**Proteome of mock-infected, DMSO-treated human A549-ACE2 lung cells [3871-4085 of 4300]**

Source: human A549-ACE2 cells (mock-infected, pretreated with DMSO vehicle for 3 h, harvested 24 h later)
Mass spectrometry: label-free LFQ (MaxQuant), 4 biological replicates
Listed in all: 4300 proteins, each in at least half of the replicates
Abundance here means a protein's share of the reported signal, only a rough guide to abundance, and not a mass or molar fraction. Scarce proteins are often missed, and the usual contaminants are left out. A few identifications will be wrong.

Nitric oxide-associated protein 1 (NOA1) [Q8NC60]: 6 ppm, detected in 3 of 4; [F-actin]-monooxygenase MICAL2 (MICAL2) [O94851]: 6 ppm, detected in 3 of 4; Integrin alpha-5 (ITGA5) [P08648]: 6 ppm, detected in 3 of 4; Probable bifunctional dTTP/UTP pyrophosphatase/methyltransferase protein (ASMTL) [O95671]: 6 ppm, detected in 3 of 4; Guided entry of tail-anchored proteins factor CAMLG (CAMLG) [P49069]: 6 ppm, detected in 3 of 4; CUE domain-containing protein 1 (CUEDC1) [Q9NWM3]: 6 ppm, detected in 3 of 4; DnaJ homolog subfamily B member 2 (DNAJB2) [P25686]: 6 ppm, detected in 3 of 4; Tetratricopeptide repeat protein 5 (TTC5) [Q8N0Z6]: 6 ppm; Tyrosyl-DNA phosphodiesterase 2 (TDP2) [O95551]: 6 ppm; Serine/threonine-protein kinase RIO1 (RIOK1) [Q9BRS2]: 6 ppm; Polypeptide N-acetylgalactosaminyltransferase 1 (GALNT1) [Q10472]: 6 ppm, detected in 3 of 4; Mitochondrial carrier homolog 1 (MTCH1) [Q9NZJ7]: 6 ppm, detected in 2 of 4; Protrudin (ZFYVE27) [Q5T4F4]: 6 ppm; Reticulophagy regulator 3 (RETREG3) [Q86VR2]: 6 ppm, detected in 2 of 4; Large ribosomal subunit protein bL27m (MRPL27) [Q9P0M9]: 6 ppm, detected in 2 of 4; F-BAR domain only protein 2 (FCHO2) [Q0JRZ9]: 6 ppm, detected in 3 of 4; Mitochondrial ribonuclease P catalytic subunit (PRORP) [O15091]: 6 ppm; UAP56-interacting factor (FYTTD1) [Q96QD9]: 5.9 ppm, detected in 3 of 4; Partitioning defective 6 homolog beta (PARD6B) [Q9BYG5]: 5.9 ppm; Kinesin light chain 4 (KLC4) [Q9NSK0]: 5.9 ppm; Conserved oligomeric Golgi complex subunit 4 (COG4) [Q9H9E3]: 5.9 ppm, detected in 2 of 4; tRNA N(3)-cytidine methyltransferase METTL2B (METTL2B/METTL2A) [Q6P1Q9]: 5.9 ppm.
Transcriptional repressor CTCF (CTCF) [P49711]: 5.9 ppm, detected in 2 of 4; Mitochondrial Rho GTPase 1 (RHOT1) [Q8IXI2]: 5.9 ppm, detected in 3 of 4; Polyprenol dehydrogenase (DHRSX) [Q8N5I4]: 5.9 ppm, detected in 2 of 4; GPI-anchor transamidase (PIGK) [Q92643]: 5.9 ppm, detected in 3 of 4; Volume-regulated anion channel subunit LRRC8A (LRRC8A) [Q8IWT6]: 5.9 ppm; Solute carrier family 22 member 3 (SLC22A3) [O75751]: 5.9 ppm, detected in 3 of 4; FAS-associated death domain protein (FADD) [Q13158]: 5.9 ppm, detected in 3 of 4; Interleukin-1 receptor-associated kinase 4 (IRAK4) [Q9NWZ3]: 5.8 ppm; Bromodomain-containing protein 2 (BRD2) [P25440]: 5.8 ppm; Zinc finger CCHC domain-containing protein 3 (ZCCHC3) [Q9NUD5]: 5.8 ppm, detected in 3 of 4; NEDD8 ultimate buster 1 (NUB1) [Q9Y5A7]: 5.8 ppm, detected in 3 of 4; Homer protein homolog 3 (HOMER3) [Q9NSC5]: 5.8 ppm, detected in 3 of 4; NF-X1-type zinc finger protein NFXL1 (NFXL1) [Q6ZNB6]: 5.8 ppm, detected in 3 of 4; BAG family molecular chaperone regulator 4 (BAG4) [O95429]: 5.8 ppm, detected in 3 of 4; Histone acetyltransferase p300 (EP300) [Q09472]: 5.8 ppm, detected in 3 of 4; Ceruloplasmin (CP) [P00450]: 5.7 ppm, detected in 2 of 4; TNFAIP3-interacting protein 1 (TNIP1) [Q15025]: 5.7 ppm; Fanconi anemia group D2 protein (FANCD2) [Q9BXW9]: 5.7 ppm; Sex comb on midleg-like protein 2 (SCML2) [Q9UQR0]: 5.7 ppm, detected in 3 of 4; BLOC-1-related complex subunit 6 (BORCS6) [Q96GS4]: 5.7 ppm, detected in 3 of 4; Protein phosphatase Slingshot homolog 3 (SSH3) [Q8TE77]: 5.7 ppm, detected in 3 of 4; Autophagy protein 5 (ATG5) [Q9H1Y0]: 5.6 ppm.
Trafficking protein particle complex subunit 12 (TRAPPC12) [Q8WVT3]: 5.6 ppm, detected in 3 of 4; Zinc finger CCCH domain-containing protein 7B (ZC3H7B) [Q9UGR2]: 5.6 ppm; Pleckstrin homology domain-containing family A member 5 (PLEKHA5) [Q9HAU0]: 5.6 ppm; Lipoamide acyltransferase component of branched-chain alpha-keto acid dehydrogenase complex, mitochondrial (DBT) [P11182]: 5.6 ppm; Zinc finger protein-like 1 (ZFPL1) [O95159]: 5.6 ppm, detected in 2 of 4; Presenilin-1 (PSEN1) [P49768]: 5.6 ppm, detected in 2 of 4; Cell division cycle protein 16 homolog (CDC16) [Q13042]: 5.6 ppm, detected in 3 of 4; Fermitin family homolog 1 (FERMT1) [Q9BQL6]: 5.6 ppm, detected in 3 of 4; DNA-directed RNA polymerase III subunit RPC4 (POLR3D) [P05423]: 5.6 ppm; Sialidase-1 (NEU1) [Q99519]: 5.5 ppm, detected in 3 of 4; Armadillo repeat-containing protein 6 (ARMC6) [Q6NXE6]: 5.5 ppm; High mobility group protein HMGI-C (HMGA2) [P52926]: 5.5 ppm, detected in 3 of 4; Ribonuclease P protein subunit p25 (RPP25) [Q9BUL9]: 5.5 ppm, detected in 3 of 4; Molybdopterin synthase catalytic subunit (MOCS2) [O96007]: 5.5 ppm, detected in 3 of 4; Rab11 family-interacting protein 5 (RAB11FIP5) [Q9BXF6]: 5.5 ppm, detected in 3 of 4; RNA demethylase ALKBH5 (ALKBH5) [Q6P6C2]: 5.5 ppm; Signal peptide peptidase-like 2A (SPPL2A) [Q8TCT8]: 5.4 ppm, detected in 3 of 4; Bis(5'-nucleosyl)-tetraphosphatase [asymmetrical] (NUDT2) [P50583]: 5.4 ppm, detected in 3 of 4; [F-actin]-monooxygenase MICAL3 (MICAL3) [Q7RTP6]: 5.4 ppm, detected in 3 of 4; DNA polymerase epsilon subunit 4 (POLE4) [Q9NR33]: 5.4 ppm, detected in 2 of 4; Liprin-beta-2 (PPFIBP2) [Q8ND30]: 5.4 ppm, detected in 3 of 4; Geranylgeranyl transferase type-2 subunit beta (RABGGTB) [P53611]: 5.4 ppm, detected in 3 of 4.
Peptide-N(4)-(N-acetyl-beta-glucosaminyl)asparagine amidase (NGLY1) [Q96IV0]: 5.4 ppm, detected in 3 of 4; Multiple coagulation factor deficiency protein 2 (MCFD2) [Q8NI22]: 5.4 ppm, detected in 2 of 4; Peptide deformylase, mitochondrial (PDF) [Q9HBH1]: 5.3 ppm, detected in 2 of 4; Pseudouridylate synthase RPUSD2 (RPUSD2) [Q8IZ73]: 5.3 ppm, detected in 2 of 4; Ubiquitin-conjugating enzyme E2 S (UBE2S) [Q16763]: 5.3 ppm, detected in 2 of 4; Beta-arrestin-1 (ARRB1) [P49407]: 5.3 ppm, detected in 3 of 4; Aftiphilin (AFTPH) [Q6ULP2]: 5.3 ppm; Integrator complex subunit 5 (INTS5) [Q6P9B9]: 5.3 ppm, detected in 3 of 4; Etoposide-induced protein 2.4 homolog (EI24) [O14681]: 5.3 ppm, detected in 3 of 4; Anaphase-promoting complex subunit 2 (ANAPC2) [Q9UJX6]: 5.3 ppm, detected in 3 of 4; ATPase family AAA domain-containing protein 2 (ATAD2) [Q6PL18]: 5.2 ppm, detected in 3 of 4; C2 domain-containing protein 5 (C2CD5) [Q86YS7]: 5.2 ppm; Prostaglandin F2 receptor negative regulator (PTGFRN) [Q9P2B2]: 5.2 ppm, detected in 2 of 4; KH homology domain-containing protein 4 (KHDC4) [Q7Z7F0]: 5.2 ppm, detected in 3 of 4; A-kinase anchor protein 10, mitochondrial (AKAP10) [O43572]: 5.2 ppm; Golgi to ER traffic protein 4 homolog (GET4) [Q7L5D6]: 5.2 ppm, detected in 2 of 4; Exopolyphosphatase PRUNE1 (PRUNE1) [Q86TP1]: 5.1 ppm, detected in 3 of 4; tRNA (32-2'-O)-methyltransferase regulator THADA (THADA) [Q6YHU6]: 5.1 ppm; Tyrosyl-DNA phosphodiesterase 1 (TDP1) [Q9NUW8]: 5.1 ppm; 2-methoxy-6-polyprenyl-1,4-benzoquinol methylase, mitochondrial (COQ5) [Q5HYK3]: 5.1 ppm, detected in 3 of 4; Retinal rod rhodopsin-sensitive cGMP 3',5'-cyclic phosphodiesterase subunit delta (PDE6D) [O43924]: 5.1 ppm, detected in 3 of 4; Protein canopy homolog 3 (CNPY3) [Q9BT09]: 5.1 ppm, detected in 2 of 4.
Arf-GAP with coiled-coil, ANK repeat and PH domain-containing protein 2 (ACAP2) [Q15057]: 5.1 ppm, detected in 3 of 4; DNA repair endonuclease XPF (ERCC4) [Q92889]: 5.1 ppm, detected in 3 of 4; Ribosome-releasing factor 2, mitochondrial (GFM2) [Q969S9]: 5.1 ppm; DNA primase large subunit (PRIM2) [P49643]: 5.1 ppm, detected in 3 of 4; Serpin B8 (SERPINB8) [P50452]: 5.1 ppm; Alpha-1,6-mannosyl-glycoprotein 2-beta-N-acetylglucosaminyltransferase (MGAT2) [Q10469]: 5.1 ppm, detected in 3 of 4; Mismatch repair endonuclease PMS2 (PMS2) [P54278]: 5.1 ppm; Small integral membrane protein 20 (SMIM20) [Q8N5G0]: 5.1 ppm, detected in 3 of 4; Uncharacterized protein C1orf122 (C1orf122) [Q6ZSJ8]: 5 ppm, detected in 2 of 4; Integrator complex subunit 6 (INTS6) [Q9UL03]: 5 ppm; Ubiquitin-fold modifier-conjugating enzyme 1 (UFC1) [Q9Y3C8]: 5 ppm, detected in 2 of 4; MTOR-associated protein MEAK7 (MEAK7) [Q6P9B6]: 5 ppm, detected in 2 of 4; E3 ubiquitin-protein ligase TRIM21 (TRIM21) [P19474]: 5 ppm, detected in 3 of 4; Nucleotide exchange factor SIL1 (SIL1) [Q9H173]: 5 ppm; Ganglioside-induced differentiation-associated protein 1 (GDAP1) [Q8TB36]: 5 ppm, detected in 2 of 4; T-complex protein 11-like protein 1 (TCP11L1) [Q9NUJ3]: 5 ppm; Target of EGR1 protein 1 (TOE1) [Q96GM8]: 5 ppm, detected in 2 of 4; Exosome complex component CSL4 (EXOSC1) [Q9Y3B2]: 5 ppm, detected in 2 of 4; Synaptojanin-2 (SYNJ2) [O15056]: 5 ppm, detected in 3 of 4; Antigen peptide transporter 2 (TAP2) [Q03519]: 4.9 ppm, detected in 3 of 4; Spermine oxidase (SMOX) [Q9NWM0]: 4.9 ppm, detected in 2 of 4; Phospholipase A and acyltransferase 3 (PLAAT3) [P53816]: 4.9 ppm, detected in 3 of 4.
Oncostatin-M-specific receptor subunit beta (OSMR) [Q99650]: 4.9 ppm, detected in 3 of 4; TGF-beta-activated kinase 1 and MAP3K7-binding protein 2 (TAB2) [Q9NYJ8]: 4.9 ppm, detected in 2 of 4; Protein phosphatase 1 regulatory subunit 21 (PPP1R21) [Q6ZMI0]: 4.9 ppm, detected in 3 of 4; Zinc finger ZZ-type and EF-hand domain-containing protein 1 (ZZEF1) [O43149]: 4.9 ppm, detected in 2 of 4; Serine/threonine-protein kinase VRK2 (VRK2) [Q86Y07]: 4.9 ppm, detected in 3 of 4; Osteopontin (SPP1) [P10451]: 4.9 ppm, detected in 2 of 4; Caveolin-2 (CAV2) [P51636]: 4.8 ppm, detected in 2 of 4; Pre-mRNA-splicing factor 38A (PRPF38A) [Q8NAV1]: 4.8 ppm, detected in 3 of 4; Kinesin-like protein KIF1B (KIF1B) [O60333]: 4.8 ppm, detected in 3 of 4; DNA-directed RNA polymerase II subunit GRINL1A (POLR2M) [P0CAP2]: 4.8 ppm, detected in 3 of 4; Peroxisomal membrane protein PEX13 (PEX13) [Q92968]: 4.8 ppm, detected in 3 of 4; Bifunctional polynucleotide phosphatase/kinase (PNKP) [Q96T60]: 4.8 ppm, detected in 3 of 4; Serine racemase (SRR) [Q9GZT4]: 4.7 ppm, detected in 3 of 4; Myotubularin-related protein 9 (MTMR9) [Q96QG7]: 4.7 ppm, detected in 3 of 4; Kinetochore protein Spc25 (SPC25) [Q9HBM1]: 4.7 ppm; ATP synthase F(0) complex subunit 8 (MT-ATP8) [P03928]: 4.7 ppm, detected in 2 of 4; Mth938 domain-containing protein (AAMDC) [Q9H7C9]: 4.7 ppm, detected in 2 of 4; Protein IMPACT (IMPACT) [Q9P2X3]: 4.7 ppm, detected in 3 of 4; CCR4-NOT transcription complex subunit 4 (CNOT4) [O95628]: 4.7 ppm, detected in 3 of 4; Mitochondrial transcription rescue factor 1 (MTRES1) [Q9P0P8]: 4.7 ppm, detected in 3 of 4; OTU domain-containing protein 4 (OTUD4) [Q01804]: 4.7 ppm, detected in 2 of 4; E3 ubiquitin-protein ligase UHRF2 (UHRF2) [Q96PU4]: 4.7 ppm.
Charged multivesicular body protein 4c (CHMP4C) [Q96CF2]: 4.6 ppm, detected in 3 of 4; Vacuolar protein sorting-associated protein 37C (VPS37C) [A5D8V6]: 4.6 ppm, detected in 2 of 4; Interleukin-6 receptor subunit beta (IL6ST) [P40189]: 4.6 ppm, detected in 3 of 4; Protein mono-ADP-ribosyltransferase PARP14 (PARP14) [Q460N5]: 4.6 ppm; Protein virilizer homolog (VIRMA) [Q69YN4]: 4.6 ppm, detected in 3 of 4; Sphingomyelin phosphodiesterase 4 (SMPD4) [Q9NXE4]: 4.5 ppm, detected in 2 of 4; F-box only protein 7 (FBXO7) [Q9Y3I1]: 4.5 ppm; 4'-phosphopantetheine phosphatase (PANK4) [Q9NVE7]: 4.5 ppm, detected in 3 of 4; Methionine synthase reductase (MTRR) [Q9UBK8]: 4.5 ppm, detected in 2 of 4; Frataxin, mitochondrial (FXN) [Q16595]: 4.5 ppm, detected in 2 of 4; Broad substrate specificity ATP-binding cassette transporter ABCG2 (ABCG2) [Q9UNQ0]: 4.5 ppm, detected in 3 of 4; mRNA-decapping enzyme 1A (DCP1A) [Q9NPI6]: 4.5 ppm, detected in 3 of 4; Transcription initiation factor TFIID subunit 4 (TAF4) [O00268]: 4.5 ppm, detected in 3 of 4; STEAP1 protein (STEAP1/STEAP1B) [Q9UHE8]: 4.5 ppm, detected in 3 of 4; Ras-related protein Rab-22A (RAB22A) [Q9UL26]: 4.5 ppm, detected in 2 of 4; Creatine kinase B-type (CKB) [P12277]: 4.4 ppm, detected in 3 of 4; Peptidyl-prolyl cis-trans isomerase G (PPIG) [Q13427]: 4.4 ppm, detected in 2 of 4; Pre-mRNA-splicing factor CWC22 homolog (CWC22) [Q9HCG8]: 4.4 ppm, detected in 3 of 4; Dehydrogenase/reductase SDR family member 7B (DHRS7B) [Q6IAN0]: 4.4 ppm; Histone-lysine N-methyltransferase NSD3 (NSD3) [Q9BZ95]: 4.4 ppm, detected in 2 of 4; Specifically androgen-regulated gene protein (SARG) [Q9BW04]: 4.4 ppm, detected in 3 of 4; 5'-AMP-activated protein kinase subunit gamma-1 (PRKAG1) [P54619]: 4.4 ppm, detected in 2 of 4.
GPI ethanolamine phosphate transferase 3, catalytic subunit (PIGO) [Q8TEQ8]: 4.4 ppm; Mannose-P-dolichol utilization defect 1 protein (MPDU1) [O75352]: 4.3 ppm; Ribonuclease P protein subunit p29 (POP4) [O95707]: 4.3 ppm, detected in 3 of 4; Protein LRATD2 (LRATD2) [Q96KN1]: 4.3 ppm, detected in 3 of 4; Glycerol-3-phosphate acyltransferase 3 (GPAT3) [Q53EU6]: 4.3 ppm, detected in 2 of 4; GPALPP motifs-containing protein 1 (GPALPP1) [Q8IXQ4]: 4.3 ppm, detected in 3 of 4; Calmodulin-regulated spectrin-associated protein 1 (CAMSAP1) [Q5T5Y3]: 4.3 ppm, detected in 3 of 4; Lysophosphatidylcholine acyltransferase 2 (LPCAT2) [Q7L5N7]: 4.3 ppm, detected in 2 of 4; Upstream-binding protein 1 (UBP1) [Q9NZI7]: 4.3 ppm, detected in 3 of 4; S1 RNA-binding domain-containing protein 1 (SRBD1) [Q8N5C6]: 4.3 ppm, detected in 3 of 4; Kinesin-like protein KIF16B (KIF16B) [Q96L93]: 4.3 ppm, detected in 3 of 4; Rab9 effector protein with kelch motifs (RABEPK) [Q7Z6M1]: 4.3 ppm, detected in 2 of 4; Anoctamin-6 (ANO6) [Q4KMQ2]: 4.2 ppm, detected in 2 of 4; Heat shock factor protein 1 (HSF1) [Q00613]: 4.2 ppm, detected in 2 of 4; RNA-binding motif, single-stranded-interacting protein 1 (RBMS1) [P29558]: 4.2 ppm, detected in 2 of 4; Protein YIF1A (YIF1A) [O95070]: 4.2 ppm, detected in 3 of 4; Pleckstrin homology domain-containing family A member 6 (PLEKHA6) [Q9Y2H5]: 4.2 ppm, detected in 2 of 4; Insulin receptor substrate 1 (IRS1) [P35568]: 4.2 ppm; Adenosine 5'-monophosphoramidase HINT3 (HINT3) [Q9NQE9]: 4.2 ppm, detected in 2 of 4; Lysosomal alpha-mannosidase (MAN2B1) [O00754]: 4.2 ppm; Diphosphoinositol polyphosphate phosphohydrolase 2 (NUDT4) [Q9NZJ9]: 4.1 ppm, detected in 3 of 4; Annexin A13 (ANXA13) [P27216]: 4.1 ppm, detected in 3 of 4.
ATP synthase mitochondrial F1 complex assembly factor 2 (ATPAF2) [Q8N5M1]: 4.1 ppm, detected in 3 of 4; Zinc-regulated GTPase metalloprotein activator 1E (ZNG1E/ZNG1C/ZNG1A/…) [Q5RIA9]: 4.1 ppm, detected in 3 of 4; Acetyl-coenzyme A transporter 1 (SLC33A1) [O00400]: 4.1 ppm, detected in 2 of 4; Protein KRI1 homolog (KRI1) [Q8N9T8]: 4.1 ppm, detected in 2 of 4; PAX3- and PAX7-binding protein 1 (PAXBP1) [Q9Y5B6]: 4.1 ppm, detected in 3 of 4; Glomulin (GLMN) [Q92990]: 4 ppm, detected in 2 of 4; Endothelin-converting enzyme 1 (ECE1) [P42892]: 4 ppm, detected in 2 of 4; Myocyte-specific enhancer factor 2D (MEF2D) [Q14814]: 4 ppm, detected in 3 of 4; Vacuolar ATPase assembly integral membrane protein VMA21 (VMA21) [Q3ZAQ7]: 4 ppm, detected in 2 of 4; Mitotic checkpoint serine/threonine-protein kinase BUB1 beta (BUB1B) [O60566]: 4 ppm, detected in 3 of 4; Transmembrane protein 65 (TMEM65) [Q6PI78]: 4 ppm; PIN2/TERF1-interacting telomerase inhibitor 1 (PINX1) [Q96BK5]: 4 ppm, detected in 2 of 4; Muskelin (MKLN1) [Q9UL63]: 4 ppm, detected in 2 of 4; Ribosomal protein S6 kinase alpha-4 (RPS6KA4) [O75676]: 3.9 ppm, detected in 3 of 4; Alpha-1,2-mannosyltransferase ALG9 (ALG9) [Q9H6U8]: 3.9 ppm, detected in 3 of 4; Zinc finger protein 346 (ZNF346) [Q9UL40]: 3.9 ppm, detected in 2 of 4; Cytochrome c oxidase assembly factor 3 homolog, mitochondrial (COA3) [Q9Y2R0]: 3.9 ppm, detected in 2 of 4; Choline transporter-like protein 1 (SLC44A1) [Q8WWI5]: 3.9 ppm, detected in 2 of 4; 40-kDa huntingtin-associated protein (F8A1) [P23610]: 3.9 ppm; Target of rapamycin complex 2 subunit MAPKAP1 (MAPKAP1) [Q9BPZ7]: 3.9 ppm; Glycolipid transfer protein (GLTP) [Q9NZD2]: 3.9 ppm, detected in 2 of 4; 7-methylguanosine phosphate-specific 5'-nucleotidase (NT5C3B) [Q969T7]: 3.9 ppm, detected in 3 of 4.
ADP-ribose pyrophosphatase, mitochondrial (NUDT9) [Q9BW91]: 3.9 ppm, detected in 2 of 4; Kinetochore protein NDC80 homolog (NDC80) [O14777]: 3.9 ppm, detected in 2 of 4; 5'-nucleotidase domain-containing protein 3 (NT5DC3) [Q86UY8]: 3.9 ppm, detected in 3 of 4; Endoribonuclease YbeY (YBEY) [P58557]: 3.9 ppm, detected in 2 of 4; Fos-related antigen 2 (FOSL2) [P15408]: 3.8 ppm, detected in 2 of 4; Protein FAM177A1 (FAM177A1) [Q8N128]: 3.8 ppm, detected in 2 of 4; Nuclear autoantigen Sp-100 (SP100) [P23497]: 3.8 ppm, detected in 3 of 4; BLOC-1-related complex subunit 7 (BORCS7) [Q96B45]: 3.8 ppm, detected in 2 of 4; Rho guanine nucleotide exchange factor 11 (ARHGEF11) [O15085]: 3.8 ppm, detected in 2 of 4; Endoplasmic reticulum lectin 1 (ERLEC1) [Q96DZ1]: 3.8 ppm, detected in 2 of 4; Cell division cycle-associated protein 3 (CDCA3) [Q99618]: 3.8 ppm, detected in 2 of 4; Ribosome production factor 1 (RPF1) [Q9H9Y2]: 3.8 ppm, detected in 2 of 4; Pituitary tumor-transforming gene 1 protein-interacting protein (PTTG1IP) [P53801]: 3.8 ppm, detected in 2 of 4; Oxidoreductase NAD-binding domain-containing protein 1 (OXNAD1) [Q96HP4]: 3.8 ppm, detected in 3 of 4; RNA helicase aquarius (AQR) [O60306]: 3.8 ppm, detected in 2 of 4; Two pore channel protein 1 (TPCN1) [Q9ULQ1]: 3.8 ppm, detected in 3 of 4; 2-(3-amino-3-carboxypropyl)histidine synthase subunit 1 (DPH1) [Q9BZG8]: 3.8 ppm.